# abfR deletion versus wild type in stationary-phase Staphylococcus epidermidis RP62A (1 to 207 of 414)

AbfR is a MarR-family regulator of Staphylococcus epidermidis that responds to oxidative stress and controls aggregation and biofilm formation. Whole-cell proteomes of an abfR deletion mutant and the wild-type RP62A strain, both in stationary phase, were compared by TMT mass spectrometry.

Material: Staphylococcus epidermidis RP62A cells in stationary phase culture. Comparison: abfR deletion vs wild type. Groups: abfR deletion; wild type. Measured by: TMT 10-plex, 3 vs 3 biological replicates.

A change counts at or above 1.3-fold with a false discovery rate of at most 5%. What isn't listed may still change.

Of 1568 proteins compared, 187 were higher and 227 lower in “abfR deletion” than in “wild type”.

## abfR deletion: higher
gene,description,fold
bsaA,Glutathione peroxidase homolog BsaA,11x
SERP2195,"Alpha keto acid dehydrogenase complex, E3 component, lipoamide dehydrogenase, putative",8.6x
SERP0306,"Iron compound ABC transporter, ATP-binding protein",7.8x
icaA,"Poly-beta-1,6-N-acetyl-D-glucosamine synthase",7.3x
icaB,"Poly-beta-1,6-N-acetyl-D-glucosamine N-deacetylase",7.2x
SERP2263,N-acetylmuramoyl-L-alanine amidase domain protein,4.5x
SERP0701,UPF0358 protein SERP0701,4.3x
nrdI,Protein NrdI,4x
SERP0466,Cold shock protein CspA,3x
perR,Peroxide-responsive repressor PerR,2.8x
SERP1777,"Iron compound ABC transporter, iron compound-binding protein",2.7x
ldh,L-lactate dehydrogenase,2.7x
isaA,Probable transglycosylase IsaA,2.6x
SERP1383,"Transcriptional regulator, Cro/CI family",2.5x
SERP0949,Transferrin receptor,2.5x
SERP1144,Threonylcarbamoyladenosine tRNA methylthiotransferase MtaB,2.4x
dltC,D-alanyl carrier protein,2.2x
copZ,Copper chaperone CopZ,2.1x
sarZ,HTH-type transcriptional regulator SarZ,2.1x
SERP1778,Alanine racemase N-terminal domain-containing protein,2x
infA,Translation initiation factor IF-1,2x
pflA,Pyruvate formate-lyase-activating enzyme,2x
SERP1009,Probable queuosine precursor transporter,2x
SERP0981,VOC family protein,2x
SERP1415,Radical SAM superfamily domain protein,1.9x
mnhC1,Na(+)/H(+) antiporter subunit C1,1.9x
SERP0512,DUF1027 domain-containing protein,1.9x
queE,7-carboxy-7-deazaguanine synthase,1.8x
rsfS,Ribosomal silencing factor RsfS,1.8x
SERP2334,Major facilitator superfamily protein,1.8x
dagK,Diacylglycerol kinase,1.8x
ssaA1,Staphylococcal secretory antigen SsaA,1.8x
SERP0402,"Iron compound ABC transporter, ATP-binding protein",1.8x
queC,7-cyano-7-deazaguanine synthase,1.8x
SERP0738,Phenol soluble modulin beta 1,1.7x
azo1,FMN-dependent NADPH-azoreductase,1.7x
mecA,Adapter protein MecA,1.7x
spxH,ClpXP adapter protein SpxH,1.7x
rsmH,Ribosomal RNA small subunit methyltransferase H,1.7x
SERP0385,Carnitine transport ATP-binding protein OpuCA,1.6x
SERP1007,Scaffold protein Nfu/NifU N-terminal domain-containing protein,1.6x
ptsH,Phosphocarrier protein HPr,1.6x
rplD,Large ribosomal subunit protein uL4,1.6x
SERP0460,DUF4260 family protein,1.6x
SERP0641,Fmt protein,1.6x
rsmI,Ribosomal RNA small subunit methyltransferase I,1.6x
rot,HTH-type transcriptional regulator rot,1.6x
queH,Epoxyqueuosine reductase QueH,1.6x
rsbW,Serine-protein kinase RsbW,1.6x
feoB,Ferrous iron transport protein B,1.6x
SERP2030,"Amino acid ABC transporter, permease protein",1.6x
tdk,Thymidine kinase,1.6x
ybeY,Endoribonuclease YbeY,1.6x
SERP2111,"Thioredoxin, putative",1.6x
SERP0404,CHY-type domain-containing protein,1.6x
SERP0308,Branched-chain amino acid transport system II carrier protein,1.6x
glpK,Glycerol kinase,1.6x
SERP1738,DUF2750 domain-containing protein,1.6x
SERP1889,Monooxygenase family protein,1.6x
fba,Fructose-bisphosphate aldolase,1.5x
SERP0647,Chitinase-related protein,1.5x
SERP0979,Uncharacterized protein SERP0979,1.5x
tsaD,tRNA N6-adenosine threonylcarbamoyltransferase,1.5x
murI,Glutamate racemase,1.5x
SERP0173,NYN domain-containing protein,1.5x
SERP1396,"PTS system, IIC component, putative",1.5x
ispA,Farnesyl diphosphate synthase,1.5x
arcR,HTH-type transcriptional regulator ArcR,1.5x
SERP0616,lipoate--protein ligase,1.5x
nrdD,Anaerobic ribonucleoside-triphosphate reductase,1.5x
SERP1180,Putative pre-16S rRNA nuclease,1.5x
SERP0299,Putative glycosyltransferase TagX,1.5x
guaC,GMP reductase,1.5x
cysS,Cysteine--tRNA ligase,1.5x
norR,HTH-type transcriptional regulator MgrA,1.5x
pdp,Pyrimidine-nucleoside phosphorylase,1.5x
SERP0316,DUF47 domain-containing protein,1.5x
SERP2224,Metallothionein 2-related protein,1.5x
SERP0893,NERD domain-containing protein,1.5x
SERP0032,Probable acetyl-CoA acyltransferase,1.5x
rplE,Large ribosomal subunit protein uL5,1.5x
SERP0724,Cell division protein ZapA,1.5x
nadK,NAD kinase,1.5x
mqo2,Probable malate:quinone oxidoreductase 2,1.5x
SERP1758,"Lytic regulatory protein, putative",1.5x
bipA,Large ribosomal subunit assembly factor BipA,1.5x
femA,Aminoacyltransferase FemA,1.5x
SERP0526,HesB domain protein,1.5x
gatD,Lipid II isoglutaminyl synthase (glutamine-hydrolyzing) subunit GatD,1.5x
recQ-2,ATP-dependent DNA helicase RecQ,1.5x
SERP1030,Zinc metallopeptidase,1.5x
SERP1177,"Peptidase, U32 family",1.5x
SERP0482,Nitroreductase family protein,1.5x
rlmN,Probable dual-specificity RNA methyltransferase RlmN,1.5x
folA,Dihydrofolate reductase,1.4x
SERP0583,CYTH domain-containing protein,1.4x
budB,"Acetolactate synthase, catabolic",1.4x
moaE,Molybdopterin synthase catalytic subunit,1.4x
SERP1944,Quinolone resistance protein NorB,1.4x
SERP2173,Signal transduction protein TRAP,1.4x
pfkA,ATP-dependent 6-phosphofructokinase,1.4x
sepA,Neutral metalloproteinase,1.4x
SERP2142,Amino acid permease family protein,1.4x

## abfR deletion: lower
gene_name,name,fold
SERP1428,Immunodominant staphylococcal antigen B,16x
argG,Argininosuccinate synthase,8.2x
ecpA,Extracellular cysteine protease,6.9x
ribE,Riboflavin synthase,6x
SERP1362,Uncharacterized protein,4.6x
SERP1395,"Amino acid ABC transporter, permease/amino acid-binding protein, putative",4.5x
argH,Argininosuccinate lyase,3.9x
SERP0457,Uncharacterized protein,3.4x
ribBA,Riboflavin biosynthesis protein RibBA,3.3x
SERP1748,Dps family protein,2.8x
SERP2380,Quinolone resistance protein NorB,2.8x
SERP1772,UPF0457 protein SERP1772,2.7x
agrA,Accessory gene regulator protein A,2.7x
SERP1394,"Amino acid ABC transporter, ATP-binding protein, putative",2.7x
ppdK,"Pyruvate, phosphate dikinase",2.6x
ribD,Riboflavin biosynthesis protein RibD,2.6x
SERP2327,Dihydrolipoyl dehydrogenase,2.5x
SERP2353,"Membrane protein, putative",2.5x
SERP1908,Uncharacterized protein,2.4x
arcB-2,Ornithine carbamoyltransferase,2.4x
ribH,"6,7-dimethyl-8-ribityllumazine synthase",2.3x
SERP1229,"DNA-3-methyladenine glycosylase I, putative",2.3x
ftnA,Bacterial non-heme ferritin,2.3x
SERP1742,DoxX family membrane protein,2.3x
SERP2469,"Alcohol dehydrogenase, zinc-containing",2.2x
rocD,Ornithine aminotransferase,2.2x
SERP2048,"Peptidase, M20/M25/M40 family",2.2x
SERP0732,succinate dehydrogenase,2.2x
SERP1420,YtxH domain-containing protein,2.1x
dapE,Probable succinyl-diaminopimelate desuccinylase,2.1x
SERP2326,"Acetoin dehydrogenase, E1 component, alpha subunit",2.1x
icaR,Biofilm operon icaADBC HTH-type negative transcriptional regulator IcaR,2.1x
SERP1478,"Transcriptional regulator, GntR family",2.1x
SERP1901,"Phosphosugar-binding transcriptional regulator, RpiR family",2.1x
SERP1900,PTS system MurNAc-GlcNAc-specific EIIBC component,2.1x
SERP2325,Pyruvate dehydrogenase E1 component subunit beta,2.1x
gpxA-1,Glutathione peroxidase,2.1x
rocA,1-pyrroline-5-carboxylate dehydrogenase,2.1x
adh,Alcohol dehydrogenase,2x
SERP2212,Conserved domain protein,2x
SERP1469,Peptidase C45 hydrolase domain-containing protein,2x
SERP2196,"Transcriptional regulator, MarR family",2x
acnA,Aconitate hydratase A,2x
SERP0883,Aromatic amino acid beta-eliminating lyase/threonine aldolase domain-containing protein,2x
SERP1474,Phenol-soluble modulin export ABC transporter permease subunit PmtD,2x
narG,nitrate reductase (quinone),2x
SERP1287,"Aminotransferase, class V",2x
SERP1972,"Transcriptional regulator, AraC family",2x
SERP2008,Cation efflux family protein,2x
narH,"Respiratory nitrate reductase, beta subunit",2x
SERP1939,Thioesterase,2x
narI,"Respiratory nitrate reductase, gamma subunit",1.9x
SERP1064,"Oxidoreductase, short-chain dehydrogenase/reductase family",1.9x
hutG,Formimidoylglutamase,1.9x
secA2,Protein translocase subunit SecA 2,1.9x
SERP0241,UPF0741 protein SERP0241,1.9x
SERP0079,Glyoxalase/fosfomycin resistance/dioxygenase domain-containing protein,1.9x
SERP1909,"PTS system, IIBC components",1.8x
icd,Isocitrate dehydrogenase [NADP],1.8x
SERP2112,"Alcohol dehydrogenase, zinc-containing",1.8x
SERP0604,Putative phosphoesterase SERP0604,1.8x
oppA,"Oligopeptide ABC transporter, oligopeptide-binding protein",1.8x
cysI,Sulfite reductase [NADPH] hemoprotein beta-component,1.8x
SERP2381,Urocanate reductase,1.8x
gldA,Glycerol dehydrogenase,1.8x
SERP2044,Uncharacterized protein,1.8x
hfq,RNA-binding protein Hfq,1.8x
SERP0731,succinate dehydrogenase,1.8x
SERP1156,ComE operon protein 2,1.8x
ahpC,Alkyl hydroperoxide reductase C,1.8x
SERP2149,Zinc-ribbon domain-containing protein,1.7x
SERP0525,UPF0349 protein SERP0525,1.7x
fer,Ferredoxin,1.7x
SERP2148,Membrane-associated protein,1.7x
butA,Diacetyl reductase [(S)-acetoin forming],1.7x
SERP1475,"ABC transporter, ATP-binding protein",1.7x
serS,Serine--tRNA ligase,1.7x
betB,Betaine-aldehyde dehydrogenase,1.7x
SERP1696,HD domain protein,1.7x
SERP2257,3-oxoacyl-[acyl-carrier-protein] reductase FabG,1.7x
SERP1350,"Oxidoreductase, aldo/keto reductase family",1.7x
SERP1978,Nitroreductase family protein,1.6x
SERP0099,Lipoprotein,1.6x
agrC,Accessory gene regulator protein C,1.6x
pstB,Phosphate import ATP-binding protein PstB,1.6x
SERP2043,"Peptidase, M42 family",1.6x
metE,5-methyltetrahydropteroyltriglutamate--homocysteine methyltransferase,1.6x
SERP1913,Activator of Hsp90 ATPase homologue 1/2-like C-terminal domain-containing protein,1.6x
tyrA,Prephenate dehydrogenase,1.6x
SERP1720,UPF0340 protein SERP1720,1.6x
pdhD,Dihydrolipoyl dehydrogenase,1.6x
tpx,Thiol peroxidase,1.6x
guaB,Inosine-5'-monophosphate dehydrogenase,1.6x
SERP1170,"Acetyl-CoA carboxylase, biotin carboxyl carrier protein, putative",1.6x
SERP0901,Uncharacterized protein,1.6x
SERP2049,Uncharacterized oxidoreductase SERP2049,1.6x
SERP0102,Uncharacterized protein,1.6x
nirR,Transcriptional regulator NirR,1.6x
lacG,6-phospho-beta-galactosidase,1.6x
SERP0480,Organic hydroperoxide resistance protein-like 1,1.6x
SERP0311,3-beta hydroxysteroid dehydrogenase,1.6x
argD,Acetylornithine aminotransferase,1.6x
SERP2253,Probable succinyl-diaminopimelate desuccinylase,1.6x
SERP2338,Putative long chain fatty acid-CoA ligase VraA,1.6x

The deletion raises IcaA and IcaB, which make the biofilm polysaccharide PIA, along with oxidative-stress proteins such as BsaA and PerR and several iron-uptake components. Arginine biosynthesis and catabolism enzymes (ArgG, ArgH, ornithine carbamoyltransferase) and riboflavin biosynthesis enzymes (RibE, RibBA, RibD, RibH) fall. The quorum-sensing regulator AgrA also falls. These shifts largely return to wild-type levels when abfR is reintroduced.